**Sus scrofa collagen alpha-1(I) chain isoform X1 (XP_020922812.1)**

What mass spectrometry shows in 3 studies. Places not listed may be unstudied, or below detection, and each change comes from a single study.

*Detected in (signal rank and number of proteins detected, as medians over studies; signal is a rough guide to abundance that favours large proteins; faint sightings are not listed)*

• maxillary alveolar bone [no. 1 of 430 (1 study)]
• mandibular alveolar bone [no. 1 of 400 (1 study)]
• biceps femoris muscle [no. 38 of 910 (1 study)]
• triceps brachii muscle [no. 63 of 950 (1 study)]
• muscle satellite cells [no. 120 of 2700 (1 study)]